Picolinoylglycine

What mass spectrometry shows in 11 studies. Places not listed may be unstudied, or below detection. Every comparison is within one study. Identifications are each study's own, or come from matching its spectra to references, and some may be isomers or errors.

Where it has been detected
  blood plasma (Homo sapiens); 6 studies
  blood serum (Mus musculus); 2 studies
  urine (Homo sapiens); 1 study
  rumen fluid (Ovis aries); 1 study
  blood plasma (Rattus norvegicus); 1 study

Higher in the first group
  obesity without neuropathy vs lean controls [blood plasma of obese adults vs blood plasma of lean adults without neuropathy]: 1.6-fold (n=43)
  obese with neuropathy vs lean controls [blood plasma of obese adults vs blood plasma of lean adults without neuropathy]: 1.6-fold (n=43)
  low-dose glucagon infusion 71 h vs before infusion [blood plasma of healthy adults with overweight or obesity]: 1.7-fold (n=11)
  high-dose glucagon infusion 71 h vs before infusion [blood plasma of healthy adults with overweight or obesity]: 2-fold (n=10)